Glycine max HEMB Delta-aminolevulinic acid dehydratase, chloroplastic [P43210]

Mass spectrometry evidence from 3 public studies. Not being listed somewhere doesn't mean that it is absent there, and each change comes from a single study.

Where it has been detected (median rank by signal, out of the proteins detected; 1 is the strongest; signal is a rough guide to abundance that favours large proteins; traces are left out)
• leaf: #400 of 1800 (2 studies, 350 to 460)
• seed: #1300 of 3500 (1 study)

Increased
• low phosphate vs high phosphate [first trifoliate leaves of soybean (Williams 82) seedlings grown hydroponically]: 1.6× (n=3)